PA14_51830, Probable dna-binding stress protein in Pseudomonas aeruginosa

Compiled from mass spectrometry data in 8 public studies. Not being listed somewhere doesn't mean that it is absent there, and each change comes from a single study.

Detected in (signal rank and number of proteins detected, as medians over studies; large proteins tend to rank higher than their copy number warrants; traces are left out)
- pellicle biofilm	no. 140 of 1800 (1 study)
- cultured cells	no. 200 of 2400 (7 studies, 45 to 310)

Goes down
- Pseudomonas aeruginosa UCBPP-PA14 cells in MOPS minimal medium | nutrient-replete growth vs 48 h nitrogen starvation | 3.4-fold (n=4)
- Pseudomonas aeruginosa PA14 liquid cultures | 3 h vs 1 h of growth | 2.7-fold (n=4)